## Sprr1b, Cornifin-B in Mus musculus

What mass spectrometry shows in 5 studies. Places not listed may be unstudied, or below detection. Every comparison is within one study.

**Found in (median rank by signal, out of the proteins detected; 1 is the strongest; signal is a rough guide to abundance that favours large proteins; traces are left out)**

saliva — no. 220 of 2700 (1 study)
skin — no. 920 of 5100 (2 studies, 890 to 960)
forepaw — no. 1100 of 1800 (1 study)

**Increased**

imiquimod with vehicle gel vs vehicle gel only [back skin of adult mice]: 9.2-fold (n=6)

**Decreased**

anti-IL-17RA antibody vs vehicle gel, both with imiquimod [back skin of adult mice]: 1.6-fold (n=6)